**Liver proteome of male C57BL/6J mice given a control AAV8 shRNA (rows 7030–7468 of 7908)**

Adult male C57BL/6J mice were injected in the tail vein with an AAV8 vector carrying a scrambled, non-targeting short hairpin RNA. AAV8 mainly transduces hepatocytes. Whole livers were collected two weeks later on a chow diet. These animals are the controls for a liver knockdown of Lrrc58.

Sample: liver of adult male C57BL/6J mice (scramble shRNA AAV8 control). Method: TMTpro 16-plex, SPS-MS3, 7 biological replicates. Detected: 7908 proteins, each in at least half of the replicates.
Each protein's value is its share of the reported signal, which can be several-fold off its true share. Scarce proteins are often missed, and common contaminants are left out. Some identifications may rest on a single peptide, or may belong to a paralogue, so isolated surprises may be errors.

Dnmt3a: 4.4 ppm; Topors: 4.4 ppm; Itm2c: 4.4 ppm; Sdhaf4: 4.4 ppm; Uchl1: 4.4 ppm; Znhit6: 4.4 ppm; Arhgap23: 4.4 ppm; Stn1: 4.4 ppm; Pibf1: 4.4 ppm.
Xxylt1: 4.4 ppm; Angptl6: 4.4 ppm; Ppp2r3a: 4.4 ppm; Wipi1: 4.4 ppm; Apba3: 4.4 ppm; Nes: 4.4 ppm; Cradd: 4.4 ppm; Tpte: 4.4 ppm; Mettl17: 4.3 ppm.
Nudt18: 4.3 ppm; Hgh1: 4.3 ppm; Zbtb21: 4.3 ppm; Lsm14b: 4.3 ppm; Trip6: 4.3 ppm; Lsm1: 4.3 ppm; H2bc21: 4.3 ppm; Trak2: 4.3 ppm; Irak1: 4.3 ppm.
Zfhx3: 4.2 ppm; Ighv1-80: 4.2 ppm; Zkscan1: 4.2 ppm; Ig kappa chain V-III region PC 7183 (P01666): 4.2 ppm; Far1: 4.2 ppm; Mindy4: 4.2 ppm; Cnot7: 4.2 ppm; Sharpin: 4.2 ppm; Dvl1: 4.2 ppm.
Zfp91: 4.2 ppm; Mtmr4: 4.2 ppm; Lcp2: 4.2 ppm; Clasrp: 4.2 ppm; Spty2d1: 4.2 ppm; Smad3: 4.1 ppm; Tmub1: 4.1 ppm; Ano6: 4.1 ppm; Dnal4: 4.1 ppm.
Gfod2: 4.1 ppm; Abi3: 4.1 ppm; Mast3: 4.1 ppm; 2410002F23Rik: 4.1 ppm; Gcnt4: 4.1 ppm; Wrap53: 4.1 ppm; Smg9: 4.1 ppm; Atp5o: 4.1 ppm; Thap12: 4.1 ppm.
Kics2: 4.1 ppm; Hpse: 4.1 ppm; Cav2: 4.1 ppm; Xirp2: 4.1 ppm; Tnrc6c: 4.1 ppm; Mfsd6: 4 ppm; Arel1: 4 ppm; Ciao2b: 4 ppm; Prkrip1: 4 ppm.
Notch4: 4 ppm; C1qa: 4 ppm; Ring1: 4 ppm; Zbtb7a: 4 ppm; Nsmaf: 4 ppm; RO60: 4 ppm; Ear2: 4 ppm; Sccpdh: 4 ppm; Cd209b: 4 ppm.
Alyref2: 4 ppm; Cbll1: 4 ppm; Procr: 4 ppm; Apoc4: 4 ppm; Card19: 4 ppm; Tmem132e: 4 ppm; Chd7: 4 ppm; Arid4b: 4 ppm; Tecpr1: 3.9 ppm.
Bud13: 3.9 ppm; Ighv1-4: 3.9 ppm; Shq1: 3.9 ppm; Sin3b: 3.9 ppm; Tmem9b: 3.9 ppm; Ugt1a7: 3.9 ppm; Ift20: 3.9 ppm; Brwd1: 3.9 ppm; Zmat5: 3.9 ppm.
Tcf20: 3.9 ppm; Acbd4: 3.9 ppm; Aldh3b1: 3.9 ppm; Arl6ip6: 3.9 ppm; Fam177a1: 3.9 ppm; Tsr3: 3.9 ppm; Colec10: 3.9 ppm; Bltp1: 3.8 ppm; Gdpd1: 3.8 ppm.
rp9: 3.8 ppm; Mical1: 3.8 ppm; Higd2a: 3.8 ppm; Trub2: 3.8 ppm; Znf652: 3.8 ppm; Hdac4: 3.8 ppm; Pacs2: 3.8 ppm; Fhl2: 3.8 ppm; Fam133b: 3.8 ppm.
Fblim1: 3.8 ppm; Tspan15: 3.8 ppm; Btbd9: 3.8 ppm; Dda1: 3.8 ppm; Plekha2: 3.8 ppm; Atp6v1g1: 3.8 ppm; Mblac1: 3.8 ppm; Znf609: 3.8 ppm; Psat1: 3.8 ppm.
Etfbkmt: 3.8 ppm; Sigmar1: 3.8 ppm; Snx13: 3.8 ppm; Polr3h: 3.8 ppm; Fam76b: 3.8 ppm; Bri3: 3.7 ppm; Rc3h1: 3.7 ppm; Tgfb1: 3.7 ppm; Sap130: 3.7 ppm.
Gm49368: 3.7 ppm; Tfeb: 3.7 ppm; Prim1: 3.7 ppm; Ccdc174: 3.7 ppm; Mmgt1: 3.7 ppm; Kdm3a: 3.7 ppm; Zdhhc13: 3.7 ppm; Abcg3: 3.7 ppm; Tmem65: 3.7 ppm.
Rhbdd1: 3.7 ppm; Paxx: 3.7 ppm; Tbc1d22b: 3.7 ppm; N4bp1: 3.7 ppm; Vasn: 3.7 ppm; Wdr77: 3.7 ppm; Fpgt: 3.7 ppm; Apod: 3.7 ppm; Gypa: 3.6 ppm.
Ap1s2: 3.6 ppm; Gnptab: 3.6 ppm; Rnaseh2c: 3.6 ppm; Wdr59: 3.6 ppm; Tnks: 3.6 ppm; Ar: 3.6 ppm; Mthfd2: 3.6 ppm; Nt5c3b: 3.6 ppm; Midn: 3.6 ppm.
Cflar: 3.6 ppm; Gsdme: 3.6 ppm; Art3: 3.6 ppm; Ep300: 3.6 ppm; Tfcp2: 3.6 ppm; Yipf5: 3.6 ppm; Klf3: 3.6 ppm; Ror1: 3.6 ppm; Nprl2: 3.6 ppm.
Shb: 3.6 ppm; She: 3.6 ppm; Gemin4: 3.6 ppm; Bmpr2: 3.6 ppm; Limch1: 3.6 ppm; Vezt: 3.5 ppm; Znf143: 3.5 ppm; Ctu2: 3.5 ppm; Romo1: 3.5 ppm.
Map1lc3a: 3.5 ppm; Selenof: 3.5 ppm; Ccdc88a: 3.5 ppm; C9orf72: 3.5 ppm; Gpat3: 3.5 ppm; Adissp: 3.5 ppm; Hmbox1: 3.5 ppm; Rexo1: 3.5 ppm; Hopx: 3.5 ppm.
Ugt1a10: 3.5 ppm; Bcl6: 3.5 ppm; Rab20: 3.5 ppm; Rgl1: 3.5 ppm; Nr2f2: 3.5 ppm; Fbxo42: 3.5 ppm; Ticam1: 3.5 ppm; Otub2: 3.5 ppm; Rps19bp1: 3.4 ppm.
Mmtag2: 3.4 ppm; Cped1: 3.4 ppm; Rnf169: 3.4 ppm; Prr3: 3.4 ppm; Adcy6: 3.4 ppm; Tk1: 3.4 ppm; Vezf1: 3.4 ppm; Supt7l: 3.4 ppm; Plekha1: 3.4 ppm.
Taf12: 3.4 ppm; Crtc3: 3.4 ppm; Ppp1r3c: 3.4 ppm; Saa1: 3.4 ppm; Znhit2: 3.4 ppm; Elane: 3.4 ppm; Asnsd1: 3.4 ppm; Ig kappa chain V-V region T1 (P01637): 3.4 ppm; Gm7694: 3.4 ppm.
Pomk: 3.4 ppm; Sgcd: 3.4 ppm; Tnfaip2: 3.4 ppm; Slc25a26: 3.3 ppm; Gid4: 3.3 ppm; Cmtm8: 3.3 ppm; Dtx2: 3.3 ppm; Igkv4-55: 3.3 ppm; Ighv1-39: 3.3 ppm.
Tle5: 3.3 ppm; Arnt: 3.3 ppm; Zfp36l2: 3.3 ppm; Lpcat1: 3.3 ppm; Pgcka1: 3.3 ppm; Micall2: 3.3 ppm; Ltbp4: 3.3 ppm; Required for drug-induced death protein 1 (Q8BGN9): 3.3 ppm; 4931406P16Rik: 3.3 ppm.
Foxo3: 3.3 ppm; 1110065P20Rik: 3.3 ppm; Lrrc28: 3.3 ppm; Med18: 3.2 ppm; Klhl20: 3.2 ppm; Asb3: 3.2 ppm; Iap: 3.2 ppm; Fbxl18: 3.2 ppm; Nsmce1: 3.2 ppm.
Nab2: 3.2 ppm; Nrf1: 3.2 ppm; Dgcr8: 3.2 ppm; Btbd1: 3.2 ppm; Plekhg1: 3.2 ppm; Slc9c1: 3.2 ppm; Leprot: 3.2 ppm; Pyurf: 3.2 ppm; Tmem106a: 3.2 ppm.
C1qc: 3.2 ppm; Pdcd2l: 3.2 ppm; Ppm1h: 3.2 ppm; Ice2: 3.1 ppm; Hps1: 3.1 ppm; Cmc4: 3.1 ppm; Entpd2: 3.1 ppm; Abhd14a: 3.1 ppm; Tspan7: 3.1 ppm.
Neu3: 3.1 ppm; Mmp14: 3.1 ppm; Taz: 3.1 ppm; Gan: 3.1 ppm; Fhl3: 3.1 ppm; Sipa1l3: 3.1 ppm; Mknk2: 3.1 ppm; Ctdspl: 3.1 ppm; Gm11639: 3.1 ppm.
Arhgef17: 3 ppm; Foxp4: 3 ppm; Stard3: 3 ppm; Kdm6a: 3 ppm; Repin1: 3 ppm; Klhl7: 3 ppm; Mettl6: 3 ppm; Tssc4: 3 ppm; Sik2: 3 ppm.
Btnl10: 3 ppm; Tmem41a: 3 ppm; Islr: 3 ppm; Bscl2: 3 ppm; Cd300a: 3 ppm; Protein C3orf33 homolog (Q8BN57): 3 ppm; Rnf130: 3 ppm; Clec1a: 3 ppm; Atxn7: 3 ppm.
Ccnl1: 3 ppm; Tnip1: 3 ppm; Zc3h12c: 3 ppm; Zbtb16: 3 ppm; Camsap1: 3 ppm; Ube2s: 3 ppm; Arhgap10: 3 ppm; Snx21: 3 ppm; Rab11fip2: 3 ppm.
Spsb2: 3 ppm; Spp2: 3 ppm; Tubgcp4: 3 ppm; Tmem208: 3 ppm; Bcl10: 2.9 ppm; Rwdd2b: 2.9 ppm; Med13: 2.9 ppm; Polr3f: 2.9 ppm; Rad17: 2.9 ppm.
Jtb: 2.9 ppm; Sting1: 2.9 ppm; Rsbn1: 2.9 ppm; Ifnar2: 2.9 ppm; Themis2: 2.9 ppm; Rb1: 2.9 ppm; Ifi30: 2.9 ppm; Asb11: 2.9 ppm; Prg2: 2.9 ppm.
Tlr3: 2.9 ppm; Cd55: 2.9 ppm; Hps4: 2.9 ppm; Phf10: 2.9 ppm; Saa2: 2.9 ppm; Rcn3: 2.9 ppm; Trip13: 2.9 ppm; Trim24: 2.8 ppm; Togaram1: 2.8 ppm.
Zmym3: 2.8 ppm; Tfe3: 2.8 ppm; Zdhhc3: 2.8 ppm; Phf11: 2.8 ppm; Defa20: 2.8 ppm; Avpr1a: 2.8 ppm; Gmip: 2.8 ppm; Camkk2: 2.8 ppm; Nemp1: 2.8 ppm.
Top2a: 2.8 ppm; Ighv5-4: 2.8 ppm; Fam234b: 2.8 ppm; Crls1: 2.8 ppm; Usp54: 2.8 ppm; Pdp1: 2.8 ppm; Gm50478: 2.8 ppm; B3galnt2: 2.8 ppm; Golm1: 2.8 ppm.
Hdac5: 2.8 ppm; Chrac1: 2.8 ppm; Arid5b: 2.8 ppm; Rgp1: 2.8 ppm; Atr: 2.8 ppm; Rab8b: 2.8 ppm; Ighv1-53: 2.8 ppm; Nus1: 2.8 ppm; Polr1g: 2.8 ppm.
Lrrc32: 2.7 ppm; Kcnk5: 2.7 ppm; Tlk1: 2.7 ppm; Nek4: 2.7 ppm; Ids: 2.7 ppm; Pik3cd: 2.7 ppm; Gimap7: 2.7 ppm; Pan2: 2.7 ppm; Mga: 2.7 ppm.
Leng8: 2.7 ppm; Tnrc6a: 2.7 ppm; N4bp2l1: 2.7 ppm; Tmem175: 2.7 ppm; Ttf1: 2.7 ppm; Tbc1d14: 2.7 ppm; Nek1: 2.7 ppm; Pla1a: 2.7 ppm; Stk16: 2.7 ppm.
Terf2ip: 2.7 ppm; Hps3: 2.7 ppm; Pdss1: 2.7 ppm; Rbl2: 2.7 ppm; H2-Q7: 2.7 ppm; Oaf: 2.6 ppm; Jak2: 2.6 ppm; Dusp12: 2.6 ppm; Frs2: 2.6 ppm.
Ogdhl: 2.6 ppm; Dgkd: 2.6 ppm; Brms1: 2.6 ppm; Napsa: 2.6 ppm; Gnai1: 2.6 ppm; Mctp2: 2.6 ppm; Prr14: 2.6 ppm; Nlrp6: 2.6 ppm; Ednra: 2.6 ppm.
Rnf115: 2.6 ppm; Fbxo31: 2.6 ppm; Gm11437: 2.6 ppm; Nr2c2: 2.6 ppm; Stk17b: 2.6 ppm; Slc1a4: 2.6 ppm; Naa80: 2.6 ppm; Ubn1: 2.6 ppm; Furin: 2.6 ppm.
Rpusd2: 2.6 ppm; Ccnyl1: 2.6 ppm; Pank3: 2.6 ppm; Abca9: 2.5 ppm; Kdf1: 2.5 ppm; Sdc3: 2.5 ppm; Wdr54: 2.5 ppm; Mob3b: 2.5 ppm; Moxd1: 2.5 ppm.
Myo1f: 2.5 ppm; Ig heavy chain V region RF (P18524): 2.5 ppm; Klhl2: 2.5 ppm; Med19: 2.5 ppm; Nckipsd: 2.5 ppm; Glipr2: 2.5 ppm; Igkv5-45: 2.5 ppm; Ccdc88b: 2.5 ppm; Leprotl1: 2.5 ppm.
Ankrd13c: 2.5 ppm; Traf2: 2.5 ppm; Mrpl34: 2.5 ppm; Vil1: 2.5 ppm; Cbx8: 2.5 ppm; Bcl3: 2.5 ppm; Fli1: 2.5 ppm; Sstr2: 2.5 ppm; Tor4a: 2.4 ppm.
Borcs7: 2.4 ppm; Plscr2: 2.4 ppm; Trmt2b: 2.4 ppm; Kif27: 2.4 ppm; Fdx2: 2.4 ppm; Hcfc2: 2.4 ppm; Ostm1: 2.4 ppm; Smc4: 2.4 ppm; Ighv5-16: 2.4 ppm.
Actr5: 2.4 ppm; Zfand3: 2.4 ppm; Ncf4: 2.4 ppm; Acd: 2.4 ppm; Nkap: 2.4 ppm; Tank: 2.4 ppm; mt-Nd3: 2.4 ppm; Foxa1: 2.4 ppm; Nrde2: 2.4 ppm.
Polr2d: 2.4 ppm; Qser1: 2.4 ppm; Cript: 2.4 ppm; Mlf2: 2.4 ppm; Ap5s1: 2.4 ppm; Plxna1: 2.3 ppm; Dnajb9: 2.3 ppm.